## Danio rerio mybpc3, Myosin-binding protein C, cardiac

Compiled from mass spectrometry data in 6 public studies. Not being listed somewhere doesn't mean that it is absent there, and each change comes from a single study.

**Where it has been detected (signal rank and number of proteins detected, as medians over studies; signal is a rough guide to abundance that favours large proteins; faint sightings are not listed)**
ventricle: #11 of 5000 (1 study)
heart: #32 of 1200 (1 study)
atrium: #97 of 5300 (1 study)
heart ventricle: #30 of 440 (1 study)
larval trunk: #860 of 5700 (1 study)
larva: #600 of 1300 (1 study)
embryo: #1500 of 7700 (1 study)

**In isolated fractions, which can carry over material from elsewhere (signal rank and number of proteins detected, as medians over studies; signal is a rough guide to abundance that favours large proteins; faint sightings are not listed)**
heart ventricle, half-decellularized extracellular matrix: #14 of 370 (1 study)
heart ventricle, decellularized extracellular matrix: #16 of 360 (1 study)

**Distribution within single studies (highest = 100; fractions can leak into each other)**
fractions of heart ventricle: decellularized extracellular matrix 100, half-decellularized extracellular matrix 99, whole 48

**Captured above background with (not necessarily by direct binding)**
fully decellularized vs native whole ventricles — ventricles of adult zebrafish hearts — 2x (n=3)
half-decellularized vs native whole ventricles — ventricles of adult zebrafish hearts — 2x (n=3)